Hbs1l (HBS1-like protein), Mus musculus

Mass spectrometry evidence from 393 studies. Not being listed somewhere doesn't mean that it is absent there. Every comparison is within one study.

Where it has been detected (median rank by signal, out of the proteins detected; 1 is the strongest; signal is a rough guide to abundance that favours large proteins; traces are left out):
  NSC-34 cells  #480 of 6300 (1 study)
  pancreas  #940 of 7000 (3 studies, 710 to 2000)
  ML-1 cells  #1000 of 7000 (1 study)
  lens fiber cells  #600 of 2300 (1 study)
  mini-oocytes  #990 of 6000 (1 study)
  cortical astrocytes  #1100 of 6500 (1 study)
  urine  #610 of 2000 (1 study)
  lens  #790 of 3100 (2 studies, 740 to 830)
  embryo head  #1300 of 7400 (1 study)
  B16-F10 cells  #1300 of 7400 (1 study)
  peritoneal exudate cells  #1000 of 4700 (1 study)
  spinal cord neural stem cells  #1200 of 5400 (1 study)
  LLC cells  #1200 of 5500 (1 study)
  round spermatids  #1300 of 6100 (2 studies, 1300 to 1400)
  reticulocytes  #820 of 2000 (1 study)
  lung fibroblasts  #1600 of 7100 (1 study)
  cortical neurons (Mus musculus with West Nile virus)  #1300 of 4800 (1 study)
  peritoneal mast cells  #1400 of 4700 (1 study)
  mast cells  #1600 of 6600 (1 study)
  N9 microglia  #1600 of 6300 (1 study)
  E0771 cells  #1600 of 6000 (1 study)
  B16 cells  #1500 of 5600 (1 study)
  diaphragm  #1600 of 6100 (1 study)
  spermatocytes  #1800 of 7000 (1 study)
  full-grown oocytes  #1300 of 3800 (2 studies, 920 to 1700)
  podocytes  #1900 of 7400 (1 study)
  iKras PDAC cells  #1700 of 5100 (1 study)
  Th2 cells  #2000 of 7200 (2 studies, 2000 to 2100)
  cortical neurons  #1800 of 5500 (7 studies, 1500 to 3100)
  C2C12 cells  #1900 of 6100 (2 studies, 1800 to 2100)
  neocortex  #1800 of 5100 (1 study)
  head  #1900 of 5800 (1 study)
  muscle stem cells  #2200 of 6900 (1 study)
  lymph node T cells  #2200 of 7000 (1 study)
  retinal progenitor cells  #1800 of 4700 (1 study)
  LM3 cells  #2000 of 5800 (1 study)
  lung adenocarcinoma cells  #2000 of 5500 (1 study)
  skin fibroblasts  #2000 of 5400 (1 study)
  mammary tumor cells  #1400 of 2700 (1 study)
  primary myoblasts  #2100 of 6000 (1 study)
  spinal cord stem cell cultures  #1900 of 4900 (1 study)
  blood progenitor cells  #2500 of 8300 (1 study)
  forebrain  #2400 of 7600 (1 study)
  Paneth cells  #1900 of 4600 (1 study)
  IMG microglial cells  #2500 of 7700 (2 studies, 1400 to 3700)
  neuroblastoma tumor  #2600 of 8200 (2 studies, 2500 to 2700)
  Paneth cells (Mus musculus with Salmonella enterica)  #1900 of 4600 (1 study)
  anterior presomitic mesoderm  #2500 of 7500 (1 study)
  somites  #2500 of 7500 (1 study)
  intestine  #2500 of 7600 (3 studies, 2400 to 3500)
  pluripotent stem cells  #2400 of 7000 (1 study)
  neural stem cells  #2400 of 6500 (2 studies, 2300 to 2400)
  hepatocytes  #2200 of 5800 (4 studies, 1600 to 4100)
  cytotoxic T cells  #2400 of 6600 (5 studies, 2100 to 2700)
  astrocytes  #2500 of 6800 (2 studies, 2300 to 2600)
  visceral adipose tissue  #2800 of 8700 (1 study)
  Th17 cells  #2300 of 6000 (1 study)
  oocytes  #1800 of 3700 (3 studies, 1800 to 2500)
  testis  #2600 of 7200 (5 studies, 1300 to 4100)
  subcutaneous adipose tissue  #2800 of 8700 (1 study)
  embryonic fibroblasts  #2500 of 6400 (19 studies, middle half 2200 to 3100)
  liver  #2300 of 5400 (57 studies, middle half 1800 to 2600)
  embryonic cerebral cortex  #2400 of 6200 (2 studies, 2000 to 2800)
  cortico-hippocampal neurons  #1900 of 4000 (1 study)
  spermatogonia  #2400 of 5900 (2 studies, 2000 to 2700)
  calvarial osteoblasts  #2200 of 4800 (1 study)
  quadriceps muscle  #2100 of 4700 (2 studies, 1900 to 2400)
  glomeruli  #3100 of 9700 (1 study)
  posterior presomitic mesoderm  #2700 of 7400 (1 study)
  embryo  #2300 of 5400 (2 studies, 2000 to 2700)
  MutuDC cells  #2500 of 6400 (1 study)
  dorsal root ganglion  #2800 of 7900 (3 studies, 2100 to 3300)
  brown adipose tissue  #2500 of 6100 (3 studies, 2400 to 4200)
  heart left ventricle  #2200 of 4700 (2 studies, 1900 to 2400)
  bEnd.3 cells  #2300 of 5300 (2 studies, 2300 to 2400)
  pancreatic islets  #2500 of 5900 (5 studies, 1700 to 3700)
  preCFU-E bone marrow progenitors  #2100 of 4400 (1 study)
  NCU10K cells  #1900 of 3600 (1 study)
  Hoxb8 progenitor cells  #2200 of 4800 (1 study)
  thalamus  #3100 of 8800 (1 study)
  CD8+ T cells  #2700 of 6700 (9 studies, middle half 2600 to 3100)
  gastrocnemius muscle  #2100 of 4100 (3 studies, 1800 to 2600)
  intestinal crypts  #2200 of 4100 (1 study)
  prefrontal cortex  #2700 of 6300 (2 studies, 2300 to 3100)
  embryonic stem cells  #2400 of 5100 (22 studies, middle half 2100 to 2900)
  lung tumor  #2400 of 5000 (2 studies, 2300 to 2500)
  muscle  #2000 of 3500 (1 study)
  CLU177 cells  #2200 of 4100 (1 study)
  KPK cells  #2100 of 3700 (1 study)
  fibroblasts  #2800 of 6400 (2 studies, 2300 to 3300)
  cardiomyocytes  #2700 of 5800 (2 studies, 1700 to 3600)
  sciatic nerve  #2900 of 6700 (4 studies, 2200 to 3500)
  CGR8 cells  #2700 of 6000 (1 study)
  brain  #2700 of 6000 (24 studies, middle half 2300 to 3300)
  hematopoietic progenitor cells  #2900 of 6600 (1 study)
  activated CD4+ T cells  #2400 of 4600 (2 studies, 2200 to 2700)
  bone marrow neutrophils  #2400 of 4200 (1 study)
  skeletal muscle  #2200 of 3700 (9 studies, middle half 1700 to 2800)
  gastruloids  #2600 of 5000 (1 study)
  nucleus pulposus  #2400 of 4300 (1 study)
  paw skin  #3100 of 6900 (2 studies, 2400 to 3700)
  tibialis anterior muscle  #2000 of 3000 (1 study)
  bone marrow-derived macrophages  #2900 of 6200 (6 studies, 2300 to 3700)
  AML cells  #2800 of 5600 (1 study)
  spleen  #3200 of 7500 (7 studies, 2600 to 5500)
  nucleus accumbens  #2700 of 5400 (1 study)
  NIH-3T3 cells  #2800 of 5700 (5 studies, 1900 to 3700)
  preMegE bone marrow progenitors  #2400 of 4200 (1 study)
  activated splenocytes  #2700 of 5000 (1 study)
  B cells  #3200 of 7200 (2 studies, 1700 to 4700)
  BV-2 cells  #3200 of 7100 (2 studies, 3000 to 3400)
  bone marrow pro/pre-B cells  #2400 of 4200 (1 study)
  cortex  #3100 of 6700 (1 study)
  heart  #2500 of 4500 (12 studies, middle half 2100 to 2900)
  liver sinusoidal endothelial cells  #3100 of 6500 (1 study)
  Ba/F3 cells  #2800 of 5300 (2 studies, 2300 to 3300)
  primary neurons  #3700 of 9200 (1 study)
  mIMCD-3 cells  #2800 of 5100 (2 studies, 2500 to 3000)
  KP-1 cells  #2400 of 3600 (1 study)
  striatum  #3500 of 7800 (3 studies, 1800 to 4700)
  γδT17 cells  #3100 of 6100 (1 study)
  intestinal organoids  #2900 of 5300 (2 studies, 2500 to 3200)
  pericytes  #2800 of 5000 (1 study)
  MH22a cells  #3100 of 6300 (1 study)
  dentate gyrus  #2800 of 4700 (1 study)
  left atrium  #2900 of 5300 (2 studies, 2600 to 3200)
  retina  #3300 of 6700 (2 studies, 3000 to 3700)
  kidney glomerulus  #3800 of 8800 (1 study)
  cancer-associated fibroblasts  #3000 of 5500 (1 study)
  soleus muscle  #2900 of 5100 (2 studies, 2800 to 3000)
  hippocampal neurons  #3500 of 7300 (2 studies, 2700 to 4200)
  right atrium  #3000 of 5500 (2 studies, 2800 to 3300)
  thoracic aorta  #3600 of 7900 (1 study)
  colon epithelial cells  #3400 of 6800 (3 studies, 1700 to 3700)
  pancreatic cancer organoids  #2900 of 5100 (1 study)
  lineage-negative bone marrow cells  #2600 of 4000 (1 study)
  ileum  #3200 of 6100 (1 study)
  MII oocytes  #3000 of 5200 (2 studies)
  primary hepatocytes  #2900 of 4900 (2 studies, 2600 to 3200)
  submandibular gland  #2600 of 3900 (1 study)
  late 2-cell embryo  #3000 of 5200 (2 studies, 2500 to 3600)
  large intestine  #3600 of 7300 (1 study)
  colon (Mus musculus with Citrobacter rodentium)  #2900 of 4700 (1 study)
  preosteoclasts  #3100 of 5600 (1 study)
  hippocampus  #3500 of 6700 (11 studies, middle half 2800 to 4000)
  thymus  #3700 of 7800 (3 studies, 1800 to 4100)
  activated B cells  #3700 of 7800 (2 studies, 3500 to 4000)
  jejunum  #3700 of 7600 (2 studies, 3700 to 3800)
  kidney  #3500 of 6600 (11 studies, middle half 2800 to 3700)
  late 1-cell embryo  #3100 of 5200 (2 studies, 2700 to 3500)
  glomerulus  #3700 of 7400 (2 studies, 3000 to 4300)
  cultured microglia  #3600 of 7000 (1 study)
  T cells  #3500 of 6800 (2 studies, 3100 to 4000)
  lung  #3700 of 7400 (8 studies, middle half 3100 to 4100)
  naive CD4+ T cells  #2900 of 4500 (1 study)
  cerebral cortex  #3600 of 6800 (7 studies, 2100 to 4500)
  RAW264.7 cells  #3300 of 5700 (2 studies, 2900 to 3700)
  gonadal adipose tissue  #3500 of 6400 (1 study)
  tenocytes  #3500 of 6200 (1 study)
  right ventricle  #3100 of 4900 (3 studies, 2500 to 3200)
  peritoneal macrophages  #3700 of 6800 (1 study)
  lung neutrophils  #2900 of 4200 (1 study)
  proximal colon  #3500 of 5900 (1 study)
  corpus callosum  #3000 of 4500 (1 study)
  bone marrow monocytes  #2900 of 4200 (1 study)
  stomach  #4000 of 7700 (3 studies, 3500 to 4300)
  small intestine  #3500 of 6000 (2 studies, 3200 to 3800)
  distal colon  #3500 of 6000 (1 study)
  bone marrow  #4000 of 7600 (2 studies, 2800 to 5100)
  left ventricle  #3200 of 4900 (4 studies, 2500 to 3400)
  cerebellum  #3800 of 6500 (4 studies, 3200 to 4200)
  cardiac outflow tract  #3700 of 6200 (1 study)
  immortalized macrophages  #3300 of 4900 (1 study)
  spinal cord macrophages  #4400 of 8400 (1 study)
  epididymal white adipose tissue  #3800 of 6100 (2 studies, 2800 to 4700)
  brain endothelial cells  #3900 of 6400 (2 studies, 3400 to 4300)
  CD4+ T cells  #4100 of 7100 (5 studies, 3800 to 4400)
  midbrain  #3500 of 5100 (1 study)
  kidney tubules  #4100 of 6600 (1 study)
  subcutaneous white adipose tissue  #4300 of 7100 (2 studies, 3500 to 5000)
  hypothalamus  #4400 of 7100 (3 studies, 3300 to 5000)
  colon  #5000 of 8800 (3 studies, 3500 to 5000)
  MIN6 cells  #4900 of 8300 (1 study)
  microglia  #4600 of 7400 (3 studies, 4200 to 5500)
  ovary  #4500 of 6900 (2 studies, 4100 to 4900)
  adipose tissue  #4400 of 6500 (1 study)
  immortalized bone marrow-derived macrophages  #4400 of 6300 (1 study)
  Hepa 1-6 cells  #4900 of 7800 (1 study)
  gonadal white adipocytes  #4900 of 7600 (1 study)
  intestinal epithelial cells  #4900 of 7300 (1 study)
  hepatoma cells  #5500 of 8600 (1 study)

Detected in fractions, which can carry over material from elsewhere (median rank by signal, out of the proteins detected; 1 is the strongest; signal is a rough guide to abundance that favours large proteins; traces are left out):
  T-cell blasts, exosomes  #700 of 3100 (1 study)
  gastrocnemius muscle, soluble fraction  #920 of 4300 (1 study)
  embryonic fibroblasts, membranes  #1000 of 3700 (1 study)
  mesothelial cells, cytosol  #1100 of 4200 (1 study)
  heart left ventricle, soluble fraction  #1400 of 5500 (1 study)
  bone marrow, cytoplasm  #1700 of 8000 (1 study)
  liver, cytoplasm  #1700 of 6600 (1 study)
  C2C12 cells, cytoplasm  #2100 of 6900 (1 study)
  cerebral cortex, synaptoneurosomes  #2500 of 8600 (1 study)

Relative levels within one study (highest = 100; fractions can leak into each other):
  thymus 100, spleen 31
  BV-2 cells 100, cultured microglia 37, microglia 21
  skeletal muscle 100, liver 98, bone marrow 60, heart 58, down to gonadal adipose tissue 44
  fractions of neural stem cells: cytosol 100, whole 92, nucleus 39

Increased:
  LPS + IL-4 stimulation vs naive — primary B cells from mouse lymph nodes, activated in culture — 7.5x (n=3)
  activated vs naive — primary B cells from mouse lymph nodes — 2.9x (n=3)
  LPS and IL-4 (24 h) vs naive — CD19+ B cells sorted from lymph nodes of adult C57BL/6 mice — 2x (n=3)
  TLR9 ligand added vs none, in wild-type B cells stimulated with anti-IgM and anti-CD40 — splenic CD23+ B cells from mice, purified and stimulated in vitro — 2x (n=4)
  TLR9 ligand added vs none, in Rock1 knockout B cells stimulated with anti-IgM and anti-CD40 — splenic CD23+ B cells from mice, purified and stimulated in vitro — 1.8x (n=4)
  anti-CD40 (40 h) vs naive — B cells purified from lymph nodes of adult C57BL/6 mice — 1.9x (n=3)
  anti-CD40 + IL-4 (40 h) vs naive — B cells purified from lymph nodes of adult C57BL/6 mice — 2.8x (n=3)
  anti-IgM (40 h) vs naive — B cells purified from lymph nodes of adult C57BL/6 mice — 3.4x (n=3)
  anti-IgM + anti-CD40 (40 h) vs naive — B cells purified from lymph nodes of adult C57BL/6 mice — 4.5x (n=3); this study has 2 more such comparisons
  CD3/CD28 stimulation for 48 h vs not stimulated, Foxk1 knockout — CD8+ T cells from wild-type mice — 1.8x (n=4)
  Bud23 knockout (Mck-Cre) vs Cre-negative littermate control — hearts of 26-day-old Bud23 fl/fl mice — quantified only in Bud23 knockout (n=3)
  ethanol vs untreated, in wild-type cells — mouse kidney medullary (KM) cells — 3.5x (n=3)
  p62 T352A knock-in vs p62 wild type, both with hepatocyte Atg7 knockout — cytoplasmic fraction of livers from 3-month-old C57BL/6 mice — 2.1x
  long-acting glucagon analogue vs vehicle, chow diet — liver of mice — 2x (n=4)
  valinomycin vs vehicle — mouse NIH-3T3 fibroblasts — 1.9x (n=3)
  Maea conditional knockout (Vav1-Cre) vs wild type — sorted blood reticulocytes of mice — 1.3x (n=2)

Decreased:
  blastocyst vs full-grown oocyte — blastocysts from C57BL/6J female x PWK/PhJ male mice, cultured in vitro from 8-cell embryos vs full-grown oocytes of C57BL/6J female mice — 6.5x (n=2)
  4 weeks vs 1 week of age — brain of C57BL/6J mice — 1.7x (n=9)
  Ant2 knockout vs wild type — CD8 T cells from spleen of mice — quantified only in Wild type (n=5)
  wild-type C. rodentium-attached cells (6 dpi) vs uninfected — EpCAM+ colonic epithelial cells sorted from distal colon of C57BL/6 mice — 1.4x (n=3)
  CRM12 C. rodentium-attached cells (6 dpi) vs uninfected — EpCAM+ colonic epithelial cells sorted from distal colon of C57BL/6 mice — 1.5x (n=3)
  day 4 neutrophils vs day 0 progenitors, control cells — neutrophils differentiated from mouse Hoxb8 cells for 4 days vs mouse Hoxb8 cell-derived progenitors, before differentiation — 2.1x (n=3)
  LPS (24 h) vs untreated, in MARCKS knockout cells — immortalized mouse macrophages with CRISPR MARCKS knockout — 1.6x (n=3)
  K6W-Ub transgenic vs wild type, at postnatal day 1 — whole lenses of postnatal day 1 C57BL/6J mice — 1.5x (n=3)
  hepatocyte-specific Atg7 knockout vs control — cytoplasmic fraction of livers from 3-month-old C57BL/6 mice — 2x
  valinomycin with oleic acid vs valinomycin alone — mouse NIH-3T3 fibroblasts — 1.7x (n=3)
  fluvastatin pre-treatment vs none, both LPS + IL-4 in cholesterol-free medium — splenic B cells from adult C57BL/6J mice — 1.6x (n=4)
  NHWD870 (4 mg/kg, 3 weeks) vs untreated — testis of six-week-old male C57 mice — 1.3x (n=3)

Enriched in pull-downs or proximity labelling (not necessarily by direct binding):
  Advillin-Cre TurboID vs Cre-negative control, both given biotin water — streptavidin pull-downs from L3-L5 dorsal root ganglia of adult mice fed biotin water — 9.7x (n=8)
  DIS3L-GFP pull-down vs wild-type mock pull-down — anti-GFP pull-downs from liver of Dis3l-GFP knock-in mice and wild-type mice — quantified only in Liver DIS3L-GFP (n=2)

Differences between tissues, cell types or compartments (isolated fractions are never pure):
  dorsal spinal cord vs dorsal root ganglia — Mus musculus — 1.5x lower (n=6)
  kidney vs liver, ZT4 — Mus musculus nuclear extract — 2.2x lower (n=3)
  kidney vs liver, ZT7 — Mus musculus nuclear extract — 2.3x lower (n=3)
  liver vs brain — Mus musculus — 1.6x higher (n=2)
  lung vs liver, ZT7 — Mus musculus nuclear extract — 2.5x lower (n=3)
  lung vs liver, ZT10 — Mus musculus nuclear extract — 3.1x lower (n=3)
  nucleus vs whole cell input — mouse neural stem cells — 2.3x lower (n=4)
  nucleus vs cytosol — mouse neural stem cells — 2.6x lower (n=4)
  pDC vs cDC2 — Mus musculus — 1.7x higher (n=4)
  TIS vs parental cell lysate — Mus musculus T-cell blasts — 32x higher (n=3)
  exosomes vs parental cell lysate — Mus musculus T-cell blasts — 230x higher (n=3)
  TIS vs parental cell lysate — Mus musculus T-cell blasts — 45x higher (n=3)
  thymus vs spleen — Mus musculus — 2.3x higher (n=3)

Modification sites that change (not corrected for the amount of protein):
  S148 phosphorylation (Q69ZS7): 4OHT induction of cRAF-ErT2 (2 h) vs non-induced, both with DMSO — Erk1-knockout, Erk2-null mouse embryonic stem cells expressing analogue-sensitive Erk2 Q103A and inducible cRAF-ErT2 — 4.4x higher (n=3)
  S148 phosphorylation (Q69ZS7): 1-NM-PP1 vs DMSO pretreatment, both with 4OHT induction — Erk1-knockout, Erk2-null mouse embryonic stem cells expressing analogue-sensitive Erk2 Q103A and inducible cRAF-ErT2 — 3.7x lower (n=3)
  S150 phosphorylation (Q69ZS7): insulin (100 nM, 10 min) vs no insulin, in MPQ-treated cells — mouse 3T3-L1 adipocytes differentiated in culture — quantified only in MPQ insulin (n=4)
  S150 phosphorylation (Q69ZS7): etoposide (0.5 µM, 4 h) vs untreated — mouse embryonic stem cells grown in SILAC medium — 1.8x higher (n=2)
  S150 phosphorylation (Q69ZS7): enalapril and metoprolol vs saline, in sham-operated mice — left ventricle tissue of adult mice — 2.9x lower (n=6)
  S152 phosphorylation (Q69ZS7): insulin (100 nM, 10 min) vs no insulin, in dexamethasone-treated cells — mouse 3T3-L1 adipocytes differentiated in culture — 8.8x lower (n=4)
  S152 phosphorylation (Q69ZS7): dexamethasone vs untreated, both unstimulated — mouse 3T3-L1 adipocytes differentiated in culture — 170x higher (n=4)
  S63 phosphorylation (Q69ZS7): BCNU and auranofin (2 h) vs untreated, both stimulated with insulin — 3T3-L1 adipocytes differentiated in culture from fibroblasts — 1.8x lower (n=4)
  S63 phosphorylation (Q69ZS7): insulin stimulation vs no insulin, both untreated — 3T3-L1 adipocytes differentiated in culture from fibroblasts — quantified only in control insulin (n=4)
  S63 phosphorylation (Q69ZS7): insulin (100 nM, 10 min) vs no insulin, in control cells — mouse 3T3-L1 adipocytes differentiated in culture — 16x higher (n=6)
  S63 phosphorylation (Q69ZS7): insulin (100 nM, 10 min) vs no insulin, in dexamethasone-treated cells — mouse 3T3-L1 adipocytes differentiated in culture — 8.5x higher (n=4)
  S63 phosphorylation (Q69ZS7): insulin (100 nM, 10 min) vs no insulin, in TNF-treated cells — mouse 3T3-L1 adipocytes differentiated in culture — 17x higher (n=4)
  S63 phosphorylation (Q69ZS7): insulin (100 nM, 10 min) vs no insulin, in antimycin A-treated cells — mouse 3T3-L1 adipocytes differentiated in culture — 6.2x higher (n=4); this study has 2 more such comparisons
  T229 phosphorylation (Q69ZS7): enalapril and metoprolol vs saline, in sham-operated mice — left ventricle tissue of adult mice — 3.8x higher (n=6)